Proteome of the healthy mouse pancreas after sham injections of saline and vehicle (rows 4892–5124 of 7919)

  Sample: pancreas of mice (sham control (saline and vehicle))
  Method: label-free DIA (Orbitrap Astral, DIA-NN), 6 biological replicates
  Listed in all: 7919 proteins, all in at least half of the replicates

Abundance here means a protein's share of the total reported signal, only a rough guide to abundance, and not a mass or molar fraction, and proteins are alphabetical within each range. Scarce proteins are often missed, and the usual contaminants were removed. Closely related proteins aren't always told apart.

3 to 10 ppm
  Abcb10 ATP-binding cassette sub-family B member 10, mitochondrial
  Acss2 Acetyl-coenzyme A synthetase, cytoplasmic
  Adissp Adipose-secreted signaling protein
  Akap8 A-kinase anchor protein 8
  Amacr Alpha-methylacyl-CoA racemase
  B3galt4 Beta-1,3-galactosyltransferase 4
  Bok Bcl-2-related ovarian killer protein
  Cadm1 Cell adhesion molecule 1
  Cd14 Monocyte differentiation antigen CD14
  Cpa3 Mast cell carboxypeptidase A
  Cpb2 Carboxypeptidase B2
  Cspg4 Chondroitin sulfate proteoglycan 4
  Ctcf Transcriptional repressor CTCF
  Dgka Diacylglycerol kinase alpha
  Dusp12 Dual specificity protein phosphatase 12
  Ear2 Eosinophil cationic protein 2
  Eng Endoglin
  Epg5 Ectopic P granules protein 5 homolog
  Fcer1g High affinity immunoglobulin epsilon receptor subunit gamma
  Fyb1 FYN-binding protein 1
  Gch1 GTP cyclohydrolase 1
  Gemin2 Gem-associated protein 2
  Gga3 ADP-ribosylation factor-binding protein GGA3
  Gigyf1 GRB10-interacting GYF protein 1
  Gorab RAB6-interacting golgin
  Grb7 Growth factor receptor-bound protein 7
  Hgfac Hepatocyte growth factor activator serine protease
  Hook3 Protein Hook homolog 3
  Hspa12a Heat shock 70 kDa protein 12A
  Ighv1-47 Immunoglobulin heavy variable 1-47
  Igkv8-27 Immunoglobulin kappa chain variable 8-27
  Ikbkb Inhibitor of nuclear factor kappa-B kinase subunit beta
  Itgam Integrin alpha-M
  Kmt2a Histone-lysine N-methyltransferase 2A
  Maea E3 ubiquitin-protein transferase MAEA
  Mapda N6-Methyl-AMP deaminase
  Mast3 Microtubule-associated serine/threonine-protein kinase 3
  Mcm6 DNA replication licensing factor MCM6
  Mrps18a Large ribosomal subunit protein mL66
  Mrps35 Small ribosomal subunit protein mS35
  Mrtfb Myocardin-related transcription factor B
  Mug2 Murinoglobulin-2
  Mup20 Major urinary protein 20
  Nagpa N-acetylglucosamine-1-phosphodiester alpha-N-acetylglucosaminidase
  Nat8 N-acetyltransferase 8
  Npc1 NPC intracellular cholesterol transporter 1
  Numb Protein numb homolog
  Nup58 Nucleoporin p58/p45
  Ocln Occludin
  P4ha2 Prolyl 4-hydroxylase subunit alpha-2
  Pcm1 Pericentriolar material 1 protein
  Pdzd11 PDZ domain-containing protein 11
  Pet100 Protein PET100 homolog, mitochondrial
  Plek Pleckstrin
  Pold1 DNA polymerase delta catalytic subunit
  Pyhin1 Pyrin and HIN domain-containing protein 1
  Rbm19 Probable RNA-binding protein 19
  Rbpms RNA-binding protein with multiple splicing
  Riox1 Ribosomal oxygenase 1
  Rpa2 Replication protein A 32 kDa subunit
  Rpusd2 Pseudouridylate synthase RPUSD2
  Rtf2 Replication termination factor 2
  Sh3pxd2a SH3 and PX domain-containing protein 2A
  Smc1b Structural maintenance of chromosomes protein 1B
  Stk4 Serine/threonine-protein kinase 4
  Supv3l1 ATP-dependent RNA helicase SUPV3L1, mitochondrial
  Syne1 Nesprin-1
  Syne4 Nesprin-4
  Terf2 Telomeric repeat-binding factor 2
  Tmem41a Transmembrane protein 41A
  Tmem68 DGAT1/2-independent enzyme synthesizing storage lipids
  Ttc7a Tetratricopeptide repeat protein 7A
  Tubg1 Tubulin gamma-1 chain
  Ugt1a7 UDP-glucuronosyltransferase 1A7
  Utp3 Something about silencing protein 10
  Utp4 U3 small nucleolar RNA-associated protein 4 homolog
  Uxt Protein UXT
  Vezf1 Vascular endothelial zinc finger 1
  Vldlr Very low-density lipoprotein receptor
  Znf771 Zinc finger protein 771
  Znfx1 NFX1-type zinc finger-containing protein 1
  Znrd2 Protein ZNRD2

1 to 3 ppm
  Abca9 ATP-binding cassette sub-family A member 9
  Abcc3 ATP-binding cassette sub-family C member 3
  Abl2 Tyrosine-protein kinase ABL2
  Adcy9 Adenylate cyclase type 9
  Akap12 A-kinase anchor protein 12
  Akap13 A-kinase anchor protein 13
  Anks1a Ankyrin repeat and SAM domain-containing protein 1A
  Anxa13 Annexin A13
  Arih2 E3 ubiquitin-protein ligase ARIH2
  Arl5a ADP-ribosylation factor-like protein 5A
  Arl5b ADP-ribosylation factor-like protein 5B
  Asah2 Neutral ceramidase
  Atp1a2 Sodium/potassium-transporting ATPase subunit alpha-2
  Atp2b4 Plasma membrane calcium-transporting ATPase 4
  Bcl7c B-cell CLL/lymphoma 7 protein family member C
  Bltp3a Bridge-like lipid transfer protein family member 3A
  C6 Complement component C6
  Ccdc90b Coiled-coil domain-containing protein 90B, mitochondrial
  Ccnt1 Cyclin-T1
  Cd38 ADP-ribosyl cyclase/cyclic ADP-ribose hydrolase 1
  Cd5l CD5 antigen-like
  Cd93 Complement component C1q receptor
  Cdc42bpg Serine/threonine-protein kinase MRCK gamma
  Ceacam1 Cell adhesion molecule CEACAM1
  Ciao2a Cytosolic iron-sulfur assembly component 2A
  Clcn3 H(+)/Cl(-) exchange transporter 3
  Clstn1 Calsyntenin-1
  Cmtm6 CKLF-like MARVEL transmembrane domain-containing protein 6
  Cnot11 CCR4-NOT transcription complex subunit 11
  Cnrip1 CB1 cannabinoid receptor-interacting protein 1
  Creld1 Protein disulfide isomerase Creld1
  Ctif CBP80/20-dependent translation initiation factor
  Ctr9 RNA polymerase-associated protein CTR9 homolog
  Cwf19l1 CWF19-like protein 1
  Cyld Ubiquitin carboxyl-terminal hydrolase CYLD
  Cyp2f2 Cytochrome P450 2F2
  Cyp7b1 Cytochrome P450 7B1
  Dennd4c DENN domain-containing protein 4C
  Dnase2 Deoxyribonuclease-2-alpha
  Dohh Deoxyhypusine hydroxylase
  Dph2 2-(3-amino-3-carboxypropyl)histidine synthase subunit 2
  Efemp1 EGF-containing fibulin-like extracellular matrix protein 1
  Endod1 Endonuclease domain-containing 1 protein
  Enpp4 Bis(5'-adenosyl)-triphosphatase enpp4
  Esf1 ESF1 homolog
  Fbxo45 F-box/SPRY domain-containing protein 1
  Fnbp1 Formin-binding protein 1
  Gm5938 Predicted gene 5938
  Gnl2 Nucleolar GTP-binding protein 2
  Golga7 Golgin subfamily A member 7
  Gp1ba Platelet glycoprotein Ib alpha chain
  Gpam Glycerol-3-phosphate acyltransferase 1, mitochondrial
  Gtf2b Transcription initiation factor IIB
  Habp4 Intracellular hyaluronan-binding protein 4
  Heatr6 HEAT repeat-containing protein 6
  Hexb Beta-hexosaminidase subunit beta
  Ikbip Inhibitor of nuclear factor kappa-B kinase-interacting protein
  Ints11 Integrator complex subunit 11
  Ints14 Integrator complex subunit 14
  Ints9 Integrator complex subunit 9
  Ldlrap1 Low density lipoprotein receptor adapter protein 1
  Lgals7 Galectin-7
  Mafg Transcription factor MafG
  Mapk13 Mitogen-activated protein kinase 13
  Mboat7 Membrane-bound acylglycerophosphatidylinositol O-acyltransferase MBOAT7
  Mcm7 DNA replication licensing factor MCM7
  Mpo Myeloperoxidase
  Mrpl54 Large ribosomal subunit protein mL54
  Mtif2 Translation initiation factor IF-2, mitochondrial
  Mustn1 Musculoskeletal embryonic nuclear protein 1
  Naa16 N-alpha-acetyltransferase 16, NatA auxiliary subunit
  Naa20 N-alpha-acetyltransferase 20
  Nbea Neurobeachin
  Nemp1 Nuclear envelope integral membrane protein 1
  Nol10 Nucleolar protein 10
  Ntn1 Netrin-1
  Nudt9 ADP-ribose pyrophosphatase, mitochondrial
  Nxn Nucleoredoxin
  Paip2b Polyadenylate-binding protein-interacting protein 2B
  Parp14 Protein mono-ADP-ribosyltransferase PARP14
  Pcf11 Pre-mRNA cleavage complex 2 protein Pcf11
  Pea15 Astrocytic phosphoprotein PEA-15
  Pnpla6 Patatin-like phospholipase domain-containing protein 6
  Pnpla7 Patatin-like phospholipase domain-containing protein 7
  Pold3 DNA polymerase delta subunit 3
  Poll DNA polymerase lambda
  Polr2j DNA-directed RNA polymerase II subunit RPB11
  Pomgnt1 Protein O-linked-mannose beta-1,2-N-acetylglucosaminyltransferase 1
  Pop7 Ribonuclease P protein subunit p20
  Ppan Suppressor of SWI4 1 homolog
  Ppil2 RING-type E3 ubiquitin-protein ligase PPIL2
  Ppp1r8 Nuclear inhibitor of protein phosphatase 1
  Ppp2r5c Serine/threonine-protein phosphatase 2A 56 kDa regulatory subunit gamma isoform
  Ptdss1 Phosphatidylserine synthase 1
  Ptpn21 Tyrosine-protein phosphatase non-receptor type 21
  Ptpn3 Tyrosine-protein phosphatase non-receptor type 3
  Ptpn9 Tyrosine-protein phosphatase non-receptor type 9
  Rce1 CAAX prenyl protease 2
  Rfc4 Replication factor C subunit 4
  Rnf170 E3 ubiquitin-protein ligase RNF170
  Rrp8 Ribosomal RNA-processing protein 8
  Rufy3 Protein RUFY3
  Saa1 Serum amyloid A-1 protein
  Sc5d Lathosterol oxidase
  Scaf11 SR-related CTD-associated factor 11
  Selenow Selenoprotein W
  Shroom3 Protein Shroom3
  Sin3a Paired amphipathic helix protein Sin3a
  Sirpa Tyrosine-protein phosphatase non-receptor type substrate 1
  Slc12a6 Solute carrier family 12 member 6
  Slc17a5 Sialin
  Slc35c2 Solute carrier family 35 member C2
  Sms Spermine synthase
  Sp3 Transcription factor Sp3
  Sppl2a Signal peptide peptidase-like 2A
  Stau2 Double-stranded RNA-binding protein Staufen homolog 2
  Steep1 STING ER exit protein
  Stk26 Serine/threonine-protein kinase 26
  Strbp Spermatid perinuclear RNA-binding protein
  Syne3 Nesprin-3
  Synj1 Synaptojanin-1
  Tacc1 Transforming acidic coiled-coil-containing protein 1
  Taok1 Serine/threonine-protein kinase TAO1
  Tbc1d30 TBC1 domain family member 30
  Tbc1d5 TBC1 domain family member 5
  Tead1 Transcriptional enhancer factor TEF-1
  Tex10 Testis-expressed protein 10
  Tex264 Testis-expressed protein 264 homolog
  Tfe3 Transcription factor E3
  Thada tRNA (32-2'-O)-methyltransferase regulator THADA
  Them6 Protein THEM6
  Thoc1 THO complex subunit 1
  Tlnrd1 Talin rod domain-containing protein 1
  Tmc4 Voltage-gated chloride channel TMC4
  Tmem186 Transmembrane protein 186
  Tmem35b Transmembrane protein 35B
  Tmem9b Transmembrane protein 9B
  Tnpo2 Transportin-2
  Tomm40l Mitochondrial import receptor subunit TOM40B
  Trmt10a tRNA methyltransferase 10 homolog A
  Tsr2 Pre-rRNA-processing protein TSR2 homolog
  Ttc27 Tetratricopeptide repeat protein 27
  Txnip Thioredoxin-interacting protein
  Ube2q2 Ubiquitin-conjugating enzyme E2 Q2
  Utp6 U3 small nucleolar RNA-associated protein 6 homolog
  Vil1 Villin-1
  Vsig2 V-set and immunoglobulin domain-containing protein 2
  Wdr20 WD repeat-containing protein 20
  Wdr7 WD repeat-containing protein 7
  Zftraf1 Zinc finger TRAF-type-containing protein 1
  Znf148 Zinc finger protein 148